## Probable RNA-binding protein 19 (RBM19) in Homo sapiens (entries 1 to 269 of 538)

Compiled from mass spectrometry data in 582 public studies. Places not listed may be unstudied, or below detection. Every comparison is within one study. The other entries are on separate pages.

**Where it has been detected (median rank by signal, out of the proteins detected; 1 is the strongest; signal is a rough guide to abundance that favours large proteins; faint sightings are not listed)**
  fibroblasts (Homo sapiens with Human betaherpesvirus 5)	rank 600 of 6900 (1 study)
  K029A cells	rank 780 of 6600 (1 study)
  NCI-H1568 cells	rank 820 of 7200 (1 study)
  RC-K8 cells	rank 1000 of 7800 (1 study)
  NCI-H929 cells	rank 1300 of 8500 (1 study)
  renal proximal tubular epithelial cells	rank 1300 of 7500 (1 study)
  renal proximal tubular epithelial cells (Homo sapiens with BK polyomavirus)	rank 1300 of 7500 (1 study)
  MD55A3 cells	rank 1400 of 7700 (1 study)
  THP-1 macrophages (Homo sapiens with Vaccinia virus)	rank 1300 of 7200 (1 study)
  HaCaT cells (Homo sapiens with Human alphaherpesvirus 1)	rank 1200 of 5800 (1 study)
  JJN-3 cells	rank 1500 of 8400 (1 study)
  N/TERT-1 keratinocytes	rank 1400 of 6900 (1 study)
  trophectoderm-like cells	rank 1600 of 8600 (1 study)
  A549 cells (Homo sapiens with Human adenovirus C serotype 5)	rank 1300 of 5600 (1 study)
  urothelial cells	rank 1600 of 7500 (1 study)
  HFFF-TERT fibroblasts (Homo sapiens with Human betaherpesvirus 5)	rank 1500 of 7000 (2 studies, 1200 to 1800)
  urothelial cells (Homo sapiens with BK polyomavirus)	rank 1600 of 7500 (1 study)
  NALM-6 cells	rank 1700 of 8100 (1 study)
  KMS-34 cells	rank 1300 of 4700 (1 study)
  TIG-3 cells	rank 1600 of 6700 (1 study)
  Flp-In T-REx 293 cells	rank 1800 of 8300 (1 study)
  1BR3-hTERT cells	rank 1700 of 7400 (1 study)
  D283 Med cells	rank 1900 of 9600 (1 study)
  T-ALL cells	rank 1700 of 7500 (1 study)
  Huh7 cells (Homo sapiens with MERS coronavirus)	rank 1600 of 6900 (1 study)
  A549 cells (Homo sapiens with Simian adenovirus Y25 with Severe acute respiratory syndrome coronavirus 2)	rank 1600 of 6400 (1 study)
  ovarian clear cell carcinoma cells	rank 1600 of 6100 (1 study)
  KYSE-270 cells	rank 1900 of 8300 (1 study)
  T2 cells	rank 1500 of 4700 (1 study)
  osteosarcoma cells	rank 1800 of 7100 (1 study)
  MDA-MB-231-LM2 cells	rank 1600 of 5600 (1 study)
  BeWo b30 cells	rank 1300 of 3400 (1 study)
  293T cells	rank 1900 of 7600 (1 study)
  LM2 cells	rank 1900 of 7400 (1 study)
  KBM-7 cells	rank 1900 of 7500 (1 study)
  SK-BR-3 cells	rank 1700 of 5700 (2 studies, 990 to 2400)
  OCI-Ly1 cells	rank 2000 of 7900 (1 study)
  cancer cell lines	rank 1900 of 6900 (2 studies, 1500 to 2300)
  293T cells (Homo sapiens with Severe acute respiratory syndrome coronavirus 2)	rank 2000 of 7600 (1 study)
  HSC-6 cells	rank 1300 of 3200 (1 study)
  SK-MEL-28 cells	rank 2400 of 11000 (1 study)
  1321N1 cells	rank 2400 of 11000 (1 study)
  embryoid bodies	rank 1900 of 7200 (1 study)
  embryonic stem cells	rank 2000 of 6900 (5 studies, 1400 to 2600)
  H1299 cells	rank 2100 of 7500 (2 studies, 570 to 3600)
  cultured breast cell line	rank 2000 of 6900 (1 study)
  kidney tubular epithelial cells	rank 2300 of 9200 (1 study)
  LPS141 cells	rank 2000 of 6600 (1 study)
  SU.86.86 cells	rank 2100 of 7900 (1 study)
  PSN1 cells	rank 2300 of 8900 (1 study)
  OV231 cells	rank 2100 of 7200 (1 study)
  MEL202 R625G-DEG cells	rank 2200 of 7900 (1 study)
  VM-Cub-1 cells	rank 1200 of 2400 (1 study)
  SNU-C5 cells (Homo sapiens with Escherichia coli)	rank 2400 of 9100 (1 study)
  skeletal muscle fibers	rank 1100 of 1900 (2 studies, 900 to 1300)
  HEL92.1.7 cells	rank 1900 of 5800 (1 study)
  neuroblastoma cells	rank 1600 of 3800 (1 study)
  fibroblasts (Homo sapiens with human cytomegalovirus)	rank 2100 of 6600 (1 study)
  SCaBER cells	rank 1900 of 5400 (1 study)
  HFFF-TERT fibroblasts (Homo sapiens with human cytomegalovirus)	rank 2000 of 5800 (1 study)
  SNU-423 cells	rank 2100 of 6600 (1 study)
  MO3.13 cells	rank 1100 of 1700 (3 studies, 260 to 2200)
  Hep3B2.1-7 cells	rank 2100 of 6600 (1 study)
  SCC13 cells	rank 1700 of 4400 (1 study)
  BE(2)-C cells	rank 1900 of 5400 (2 studies, 1100 to 2800)
  SUM159PT cells	rank 2000 of 6000 (4 studies, 1000 to 3800)
  PEO1 cells	rank 2100 of 6300 (1 study)
  SNU-C5 cells	rank 2400 of 8000 (1 study)
  CD4+ T cells	rank 2400 of 7700 (2 studies, 1400 to 3300)
  U2OS cells	rank 1900 of 5200 (16 studies, middle half 1600 to 2900)
  Ewing sarcoma cells	rank 2300 of 7300 (1 study)
  BT-20 cells	rank 2400 of 8100 (1 study)
  bone marrow mesenchymal stem cells	rank 2300 of 7100 (1 study)
  Huh7 cells (Homo sapiens with Severe acute respiratory syndrome coronavirus 2)	rank 2100 of 5900 (2 studies, 2000 to 2300)
  Huh7 cells (Homo sapiens with SARS coronavirus)	rank 2200 of 6500 (1 study)
  MCF7 and T47D cells	rank 2400 of 7400 (1 study)
  HT-1080 cells	rank 2600 of 8500 (2 studies, 2400 to 2800)
  giant cell tumor of bone cells	rank 2300 of 7000 (1 study)
  HL-60 cells	rank 2100 of 5700 (3 studies, 1700 to 2900)
  RKO cells	rank 2300 of 6500 (6 studies, 580 to 2700)
  VL-17A cells	rank 2200 of 6100 (1 study)
  diffuse intrinsic pontine glioma cells	rank 1400 of 2600 (1 study)
  umbilical vein endothelial cells	rank 2300 of 6500 (1 study)
  fibroblasts (Homo sapiens with Murine respirovirus)	rank 2400 of 7300 (1 study)
  fibroblasts	rank 2400 of 7300 (3 studies, 1500 to 2800)
  451Lu cells	rank 1800 of 4000 (1 study)
  WPMY-1 cells	rank 1600 of 3100 (1 study)
  Calu-3 cells	rank 2500 of 7400 (1 study)
  HEL cells	rank 2200 of 5500 (1 study)
  colorectal cancer organoids	rank 2300 of 6300 (2 studies, 1900 to 2800)
  U1 cells (Homo sapiens with Human immunodeficiency virus 1)	rank 2400 of 6400 (1 study)
  SK-N-BE(2) cells (Homo sapiens with Human alphaherpesvirus 3)	rank 2200 of 5600 (1 study)
  OVCAR-8 cells	rank 2400 of 6300 (2 studies, 1600 to 3200)
  LS180 cells	rank 3100 of 11000 (1 study)
  low-grade serous ovarian carcinoma cell lines	rank 2200 of 5500 (1 study)
  AsPC-1 cells	rank 2200 of 5300 (2 studies, 1900 to 2500)
  T24 cells	rank 2700 of 7700 (2 studies, 1600 to 3700)
  Huh7 cells	rank 2600 of 7300 (10 studies, middle half 2100 to 3600)
  HFFF-TERT fibroblasts (Homo sapiens with Vaccinia virus)	rank 2500 of 6900 (2 studies, 2100 to 3000)
  KM12 cells	rank 2200 of 5500 (2 studies, 2200 to 2300)
  U937 cells	rank 2400 of 6100 (4 studies, 1800 to 2600)
  KM12SM cells	rank 2500 of 6700 (1 study)
  QBI-293 cells	rank 2600 of 7000 (1 study)
  HFFF-TERT fibroblasts	rank 2600 of 6900 (2 studies, 2100 to 3100)
  tumor pericytes	rank 2300 of 5600 (1 study)
  ERα-CALUX cells	rank 2100 of 4700 (1 study)
  PLB-985 cells	rank 2400 of 5900 (1 study)
  H1792 cells	rank 1700 of 2900 (1 study)
  1411H cells	rank 1400 of 2100 (1 study)
  HBLAK cells	rank 1600 of 2400 (1 study)
  KCNR cells	rank 3000 of 8700 (1 study)
  CD34+ hematopoietic stem/progenitor cells	rank 2600 of 7000 (1 study)
  MEG-01 cells	rank 2700 of 7300 (2 studies, 2000 to 3400)
  HEK293T cells	rank 2600 of 6700 (22 studies, middle half 2200 to 3700)
  GP2d cells	rank 2500 of 6200 (1 study)
  SKOV3-IP1 cells	rank 2500 of 6300 (1 study)
  ACHN cells	rank 1900 of 3400 (1 study)
  HMC3 cells	rank 2900 of 8100 (2 studies, 2500 to 3200)
  A549-ACE2 cells	rank 2400 of 5700 (2 studies, 1900 to 2900)
  HepG2 cells	rank 2700 of 7200 (15 studies, middle half 2600 to 3500)
  A2780 cells	rank 2800 of 7600 (2 studies, 2400 to 3200)
  KM12C cells	rank 2700 of 6800 (1 study)
  LNCaP AI cells	rank 2700 of 6700 (1 study)
  MIA PaCa-2 cells	rank 2500 of 6100 (7 studies, 1500 to 4200)
  ARPE-19 cells	rank 2900 of 8300 (1 study)
  SEM cells	rank 2900 of 8100 (1 study)
  BT-474 cells	rank 2400 of 5600 (3 studies, 1500 to 3200)
  HCCLM3 cells	rank 2500 of 5800 (1 study)
  SCC-25 cells	rank 1900 of 3300 (1 study)
  KG-1 cells	rank 2600 of 6000 (1 study)
  Calu-3 cells (Homo sapiens with Severe acute respiratory syndrome coronavirus 2)	rank 2800 of 7400 (2 studies, 2800 to 2900)
  TEX cells	rank 2700 of 6800 (1 study)
  Caco-2 cells (Homo sapiens with Severe acute respiratory syndrome coronavirus 2)	rank 2600 of 6100 (2 studies, 1900 to 3300)
  ML-2 cells	rank 2500 of 5800 (1 study)
  LS1034 cells	rank 3000 of 7900 (1 study)
  A549 cells	rank 2700 of 6500 (23 studies, middle half 2100 to 3600)
  induced pluripotent stem cells	rank 2900 of 7700 (14 studies, middle half 2400 to 3500)
  NCI-H660 cells	rank 3200 of 9500 (1 study)
  Ishikawa cells	rank 2800 of 6800 (1 study)
  MDA-MB-231 cells	rank 2600 of 6200 (14 studies, middle half 2300 to 4400)
  prostate cancer cells	rank 3100 of 8400 (2 studies, 1800 to 4400)
  KM12L4a cells	rank 2600 of 5600 (1 study)
  MDA-MB-468 cells	rank 2700 of 6200 (4 studies, 1700 to 3200)
  22Rv1 cells	rank 2500 of 5200 (5 studies, 2100 to 3500)
  BLM cells	rank 3000 of 7700 (1 study)
  UT-7 cells	rank 2600 of 5900 (1 study)
  Ramos cells	rank 2300 of 4500 (3 studies, 1600 to 2500)
  A549 cells (Homo sapiens with Influenza A virus)	rank 2900 of 7100 (4 studies, 1900 to 3900)
  SET-2 cells	rank 2700 of 5900 (1 study)
  A-498 cells	rank 3000 of 7400 (1 study)
  HEK293 cells	rank 2900 of 7100 (29 studies, middle half 2600 to 3300)
  HCT116 cells	rank 2700 of 6300 (21 studies, middle half 2200 to 3400)
  KG-1a cells	rank 2700 of 6000 (1 study)
  proximal tubular epithelial cells	rank 2800 of 6400 (1 study)
  PC-3 cells	rank 2800 of 6300 (6 studies, 2500 to 3400)
  osteoblasts	rank 2900 of 7100 (1 study)
  MOLT-4 cells	rank 2700 of 6100 (1 study)
  MCF7 cells	rank 2800 of 6600 (15 studies, middle half 2100 to 3500)
  foreskin fibroblasts	rank 3000 of 7200 (1 study)
  retinal pigment epithelium	rank 3000 of 7100 (1 study)
  lentoid bodies	rank 3300 of 8700 (1 study)
  NB4 cells	rank 2500 of 4900 (2 studies, 2100 to 2800)
  soleus muscle	rank 2700 of 5800 (1 study)
  A375 cells	rank 2900 of 6500 (8 studies, middle half 2500 to 3300)
  SW1463 cells	rank 3300 of 8600 (1 study)
  RD cells	rank 3100 of 7700 (2 studies, 2900 to 3300)
  HaCaT cells	rank 3300 of 8400 (3 studies, 1300 to 4200)
  WM239A cells	rank 3000 of 7200 (1 study)
  HFFF2 cells (Homo sapiens with Human betaherpesvirus 5)	rank 2900 of 6800 (1 study)
  HAP1 cells	rank 3000 of 7100 (10 studies, middle half 1900 to 3700)
  luminal progenitor cells	rank 2700 of 5800 (1 study)
  Hs 578T cells	rank 2700 of 5600 (2 studies, 2000 to 3400)
  cervical squamous cell carcinoma cells	rank 2900 of 6300 (1 study)
  U-87 MG cells	rank 3200 of 7900 (2 studies)
  cultured cancer cells	rank 3300 of 8300 (1 study)
  Jurkat cells	rank 2900 of 6500 (13 studies, middle half 2600 to 3100)
  BT40 cells	rank 2500 of 4600 (1 study)
  SW1990 cells	rank 3000 of 7000 (1 study)
  LUHMES cells	rank 2500 of 4700 (2 studies, 2200 to 2800)
  olfactory neuroepithelial cells	rank 2000 of 2900 (1 study)
  SIG-M5 cells	rank 2800 of 5800 (1 study)
  mesenchymal stem cells	rank 3000 of 6900 (2 studies, 2700 to 3400)
  MM6 cells	rank 2800 of 5900 (1 study)
  HMy2.C1R cells	rank 3200 of 7700 (1 study)
  gastric cancer cell lines	rank 3200 of 7500 (1 study)
  RCC4 cells	rank 2900 of 6300 (1 study)
  A673 cells	rank 2800 of 5900 (2 studies, 2300 to 3300)
  Huh1 cells	rank 2800 of 5900 (2 studies, 2000 to 3600)
  MOLM-13 cells	rank 3200 of 7600 (2 studies, 3200 to 3300)
  hESC-derived organoids	rank 3100 of 7200 (1 study)
  pancreatic cancer cells	rank 2900 of 6300 (3 studies, 1800 to 3200)
  Flp-In 293 cells	rank 3300 of 7700 (1 study)
  NT2-D1 cells	rank 2600 of 4800 (1 study)
  Panc 10.05 cells	rank 2800 of 5500 (1 study)
  CuFi-5 cells	rank 2300 of 3700 (1 study)
  THP-1 macrophages	rank 2800 of 5500 (4 studies, 1200 to 3400)
  OCI-AML5 cells	rank 2900 of 5900 (1 study)
  T47D cells	rank 2800 of 5600 (3 studies, 1300 to 3900)
  NCI-H23 cells	rank 2900 of 6100 (2 studies, 2400 to 3500)
  MAST109 cells	rank 3500 of 8700 (1 study)
  THP-1 cells	rank 3000 of 6100 (9 studies, middle half 2500 to 3500)
  LS174T cells	rank 2900 of 6000 (1 study)
  SW480 and SW620 cells	rank 2300 of 3700 (1 study)
  MCF7-TR cells	rank 2100 of 3100 (1 study)
  HUVEC-CS cells	rank 2900 of 5900 (1 study)
  naive pluripotent stem cells	rank 2500 of 4300 (1 study)
  SD-1 cells	rank 2900 of 5700 (1 study)
  Caki-1 cells	rank 2200 of 3400 (1 study)
  OV81.2 cells	rank 3300 of 7200 (1 study)
  OMM2.3 cells	rank 2200 of 3300 (1 study)
  Caco-2 cells	rank 3300 of 7400 (1 study)
  HFF-1 cells	rank 3300 of 7200 (2 studies, 3100 to 3500)
  ME-1 cells	rank 2900 of 5800 (1 study)
  OVCAR-3 cells	rank 3600 of 8700 (2 studies, 3300 to 4000)
  T cells	rank 2500 of 4000 (3 studies, 2000 to 2800)
  T-REx-293 cells	rank 3300 of 7100 (2 studies, 3000 to 3600)
  iPSC-derived cardiomyocytes	rank 3600 of 8600 (2 studies, 3300 to 4000)
  RS4;11 cells	rank 3000 of 5800 (1 study)
  pancreatic duct-like organoids	rank 2400 of 3900 (1 study)
  H9 embryonic stem cells	rank 2600 of 4600 (1 study)
  HT-29 cells	rank 3600 of 8300 (4 studies, 1600 to 5000)
  PANC-1 cells	rank 3500 of 7800 (3 studies, 2100 to 3700)
  HFF-1 cells (Homo sapiens with Human betaherpesvirus 5)	rank 2800 of 5100 (1 study)
  DKFZ-BT40 cells	rank 3000 of 5600 (1 study)
  hTERT RPE-1 cells	rank 3500 of 7800 (2 studies, 2400 to 4600)
  Kasumi-1 cells	rank 2900 of 5200 (2 studies, 2700 to 3000)
  EOL-1 cells	rank 3000 of 5900 (1 study)
  ECRF24 cells	rank 2300 of 3300 (1 study)
  SK-N-BE(2)-C cells	rank 2800 of 4700 (1 study)
  LP-1 cells	rank 3600 of 8100 (1 study)
  A431 cells	rank 3600 of 8000 (2 studies, 3000 to 4200)
  K562 cells	rank 3400 of 7200 (14 studies, middle half 1900 to 4200)
  lung tumor	rank 3300 of 6800 (2 studies, 3200 to 3500)
  valve interstitial cells	rank 3500 of 7600 (1 study)
  HepAD38 cells	rank 2700 of 4400 (1 study)
  PL-21 cells	rank 3100 of 5700 (1 study)
  skin	rank 3000 of 5200 (1 study)
  SK-MEL-239 cells	rank 2800 of 4700 (1 study)
  SK-MEL-147 cells	rank 3700 of 8000 (1 study)
  MM.1S cells	rank 3400 of 6900 (4 studies, 2900 to 4800)
  iPSC-derived neurons	rank 3700 of 8100 (3 studies, 1600 to 5300)
  LNCaP cells	rank 3600 of 7600 (2 studies, 3500 to 3600)
  MelJuSo cells	rank 3400 of 6700 (1 study)
  H441 cells	rank 3600 of 7700 (2 studies, 3500 to 3800)
  pluripotent stem cells	rank 3100 of 5600 (1 study)
  Ewing sarcoma xenograft tumors (Homo sapiens with Mus musculus)	rank 3100 of 5600 (1 study)
  SKM-1 cells	rank 3200 of 6000 (1 study)
  MCF10A cells	rank 3500 of 7200 (5 studies, 1600 to 5000)
  pericytes	rank 3400 of 6500 (1 study)
  iPSC-derived neuronal cells	rank 3600 of 7600 (1 study)
  A549 cells (Homo sapiens with Influenza B virus)	rank 3000 of 5300 (1 study)
  SW480 cells	rank 3700 of 7900 (5 studies, 2000 to 5100)
  A549 cells (Homo sapiens with Severe acute respiratory syndrome coronavirus 2)	rank 3200 of 6000 (2 studies, 1700 to 4700)
  C-28/I2 cells	rank 2600 of 3800 (1 study)
  iPSC-derived cardiac cells	rank 3500 of 6800 (1 study)
  OCI-AML2 cells	rank 3100 of 5200 (2 studies, 3000 to 3100)
  OCI-AML3 cells	rank 3300 of 6000 (1 study)
  JeKo-1 cells	rank 3200 of 5500 (1 study)
  Mono-Mac-6 cells	rank 3300 of 6000 (1 study)
  AML blasts	rank 3200 of 5800 (2 studies, 3000 to 3500)
  AMO-1 cells	rank 3100 of 5300 (1 study)
  peripheral blood leukemia cells	rank 3200 of 5600 (3 studies, 2700 to 3500)
  Mast97 cells	rank 4000 of 8700 (1 study)
  glioblastoma cells	rank 3700 of 7200 (1 study)
  skin fibroblasts	rank 3500 of 6500 (2 studies, 2300 to 4700)
  skin tumor	rank 3500 of 6500 (1 study)
  peripheral blood AML blasts	rank 3200 of 5500 (1 study)
  BT-549 cells	rank 3600 of 7000 (3 studies, 2900 to 4800)
  DLD-1 cells	rank 3300 of 5600 (6 studies, 1300 to 4500)